COP9 signalosome subunit 7A (COPS7A) in Macaca fascicularis [G7PJN0]

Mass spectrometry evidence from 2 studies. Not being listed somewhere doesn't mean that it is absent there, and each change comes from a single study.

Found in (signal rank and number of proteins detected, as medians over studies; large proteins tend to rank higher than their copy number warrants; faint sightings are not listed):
• spinal cord  rank 880 of 5200 (1 study)
• cerebral cortex  rank 970 of 5300 (1 study)

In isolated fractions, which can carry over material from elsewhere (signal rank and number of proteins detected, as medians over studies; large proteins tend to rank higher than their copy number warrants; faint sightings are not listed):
• cerebral cortex, synaptosomes  rank 1100 of 7900 (1 study)